# TG 22:6_36:3

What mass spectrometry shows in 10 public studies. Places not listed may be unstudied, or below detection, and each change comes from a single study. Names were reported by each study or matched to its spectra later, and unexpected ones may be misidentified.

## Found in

- blood plasma (Homo sapiens) — 2 studies
- liver (Mus musculus) — 2 studies
- blood serum (Homo sapiens) — 1 study
- MCF-7 cells (Homo sapiens) — 1 study
- A549 cells (Homo sapiens) — 1 study
- liver tumor (Mus musculus) — 1 study
- blood plasma (Mus musculus) — 1 study

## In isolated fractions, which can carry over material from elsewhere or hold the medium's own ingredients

- SH-SY5Y cells, endolysosomes (Homo sapiens) — 1 study

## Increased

- doxycycline vs no doxycycline, luciferase construct [human A549 lung cancer cells with doxycycline-inducible NRF2 shRNA and rescue construct]: 1.7-fold (n=4)
- streptozotocin-induced diabetes (16 weeks) vs non-diabetic vehicle [blood plasma of adult male FVB/NJ mice]: 3.8-fold (n=6)
- TLR2 ligand (48 h) vs no ligand, both preloaded with acetylated LDL [bone marrow-derived macrophages from male C57BL/6J mice]: 1.7-fold (n=4)
- TLR3 ligand (48 h) vs no ligand, both preloaded with acetylated LDL [bone marrow-derived macrophages from male C57BL/6J mice]: 5.3-fold (n=4)
- TLR4 ligand (48 h) vs no ligand, both preloaded with acetylated LDL [bone marrow-derived macrophages from male C57BL/6J mice]: 11-fold (n=4)
- TLR7 ligand (48 h) vs no ligand, both preloaded with acetylated LDL [bone marrow-derived macrophages from male C57BL/6J mice]: 9.7-fold (n=4)
- TLR9 ligand (48 h) vs no ligand, both preloaded with acetylated LDL [bone marrow-derived macrophages from male C57BL/6J mice]: 1.9-fold (n=4)
- high fat diet vs control diet, both PBS injected [liver of adult male C57BL/6N mice]: 4.6-fold (n=4)
- giredestrant (7 days) vs DMSO [human MCF-7 breast cancer cells]: 1.8-fold (n=4)